**PYK10-binding protein 1 (PBP1), Arabidopsis thaliana**

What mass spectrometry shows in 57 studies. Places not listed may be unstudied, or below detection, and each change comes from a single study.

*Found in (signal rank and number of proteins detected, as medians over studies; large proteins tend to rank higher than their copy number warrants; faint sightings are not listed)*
* root [#39 of 4800 (7 studies, 5 to 430)]
* seedling [#60 of 3800 (20 studies, middle half 17 to 140)]
* leaf epidermis [#130 of 3700 (1 study)]
* leaf epidermis (Arabidopsis thaliana with Fusarium graminearum) [#170 of 3600 (1 study)]
* shoot [#300 of 4100 (6 studies, 67 to 430)]
* whole plant [#400 of 4600 (5 studies, 61 to 2000)]
* seedling (Arabidopsis thaliana with Actinacidiphila cocklensis) [#390 of 2400 (1 study)]
* seedling (Arabidopsis thaliana with Actinacidiphila bryophytorum) [#430 of 2400 (1 study)]
* rosette [#610 of 3100 (4 studies, 280 to 820)]
* leaf trichomes [#430 of 940 (1 study)]
* leaf [#940 of 2800 (9 studies, middle half 450 to 1100)]

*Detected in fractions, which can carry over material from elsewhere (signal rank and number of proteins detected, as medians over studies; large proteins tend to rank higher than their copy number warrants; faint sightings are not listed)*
* hypocotyl, cytosol [#5 of 2900 (1 study)]
* hypocotyl, membranes [#6 of 910 (1 study)]
* root, plasma membrane [#15 of 4800 (1 study)]
* leaf, membranes [#63 of 2600 (1 study)]
* seedling, heat-stable proteome [#35 of 650 (1 study)]
* seedling-fungus co-culture, culture medium (Arabidopsis thaliana with Trichoderma harzianum) [#63 of 560 (1 study)]
* cotyledon, soluble fraction [#120 of 1800 (1 study)]
* germinating seed, heat-stable proteome [#100 of 490 (1 study)]

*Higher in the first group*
* combined high light and chilling stress (72 h) vs control conditions, in Col-0 [rosette leaves of Arabidopsis thaliana Col-0 plants]: 2-fold (n=3)
* combined high light and chilling stress (72 h) vs control conditions, in spsa1 mutant [rosette leaves of Arabidopsis thaliana spsa1 mutant plants]: 4.8-fold (n=3)
* hypk-1 mutant vs wild type [leaves of Arabidopsis thaliana plants]: 2-fold (n=3)
* 60 min twilight vs 0 min twilight in wild type [rosettes of Arabidopsis thaliana Col-0 plants grown in 12 h light/12 h dark]: 1.8-fold (n=4)
* 90 min twilight vs 0 min twilight in wild type [rosettes of Arabidopsis thaliana Col-0 plants grown in 12 h light/12 h dark]: 2.2-fold (n=4)
* 48 h vs 26 h after imbibition [seeds of Arabidopsis thaliana Col-0]: 220-fold (n=3)
* 72 h vs 48 h after imbibition [seeds of Arabidopsis thaliana Col-0]: 4.1-fold (n=3)
* imbibed (48 h) vs after-ripened seeds, monosomal fraction [seeds of Arabidopsis thaliana accession Col-0]: quantified only in Col IM mono (n=3)
* imbibed (48 h) vs after-ripened seeds, monosomal fraction [seeds of Arabidopsis thaliana accession Cvi-0]: 21-fold (n=3)
* snap33-1 mutant vs wild type [12-day-old Arabidopsis thaliana seedlings]: 1.8-fold (n=3)
* lincomycin vs untreated, in Col-0 [6-day-old Arabidopsis thaliana Col-0 seedlings]: 1.8-fold (n=3)
* lincomycin vs untreated, in gun1-102 mutant [6-day-old Arabidopsis thaliana gun1-102 mutant seedlings]: 1.6-fold (n=3)
* proUBQ10::sfGFP-MfnG (OMY-producing) vs wild type [shoots of 14-day-old Arabidopsis thaliana seedlings grown on MS Gelzan plates]: 3.3-fold (n=3)
* nitrogen starvation vs control with nitrogen [Arabidopsis thaliana Col-0 plants]: 1.7-fold (n=4)
* carbon starvation vs control with carbon, in atg5 knockout [Arabidopsis thaliana plants]: 1.8-fold (n=4)
* carbon starvation vs control with carbon, in atg7 knockout [Arabidopsis thaliana plants]: 1.8-fold (n=4)
* carbon starvation vs control with carbon, in atg8 nine-gene mutant [Arabidopsis thaliana plants]: 2-fold (n=4)

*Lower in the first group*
* lhy cca1 mutant vs wild type, both at 90 min twilight [rosettes of Arabidopsis thaliana Col-0 plants grown in 12 h light/12 h dark]: 1.6-fold (n=4)
* Cvi-0 vs Col-0, imbibed seeds, monosomal fraction [seeds of Arabidopsis thaliana accession Cvi-0 vs seeds of Arabidopsis thaliana accession Col-0]: 7.6-fold (n=3)
* Cvi-0 vs Col-0, imbibed seeds, polysomal fraction [seeds of Arabidopsis thaliana accession Cvi-0 vs seeds of Arabidopsis thaliana accession Col-0]: 21-fold (n=3)
* carbon starvation vs control with carbon [Arabidopsis thaliana Col-0 plants]: 2.6-fold (n=4)

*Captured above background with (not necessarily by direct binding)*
* TurboID-YFP-LTI6b pull-down vs untagged rhm1-1 background [streptavidin pull-downs from biotin-treated rhm1-1 mutant seedlings expressing TurboID-YFP-LTI6b vs streptavidin pull-downs from biotin-treated rhm1-1 mutant seedlings without TurboID construct]: 4.2-fold (n=3)

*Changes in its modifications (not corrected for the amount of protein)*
* K11 ubiquitination (K-ε-GG) (O04314): dexamethasone (10 µM, 6 h, VND7 induction) vs mock, in VND7-VP16-GR line [10-day-old Arabidopsis thaliana seedlings]: 1.5-fold lower (n=4)
* K4 ubiquitination (K-ε-GG) (O04314): dexamethasone (10 µM, 6 h, VND7 induction) vs mock, in VND7-VP16-GR line [10-day-old Arabidopsis thaliana seedlings]: 1.7-fold lower (n=4)